# Cspp1 (Centrosome and spindle pole associated protein 1), Rattus norvegicus [F1LPI1]

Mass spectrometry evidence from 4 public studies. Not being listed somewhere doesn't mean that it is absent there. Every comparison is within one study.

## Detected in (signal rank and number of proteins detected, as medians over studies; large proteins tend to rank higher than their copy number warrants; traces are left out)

spermatocytes; #1500 of 4300 (1 study)
testis; #2800 of 5600 (1 study)

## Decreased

thapsigargin 200 nM (24 h) vs untreated [rat INS-1E insulinoma cells]: 1.4-fold (n=2)

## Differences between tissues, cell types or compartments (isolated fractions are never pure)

nucleus vs total lysate [Rattus norvegicus INS-1E cells]: 4.8-fold higher (n=3)
testis vs kidney [Rattus norvegicus]: quantified only in testis (n=4)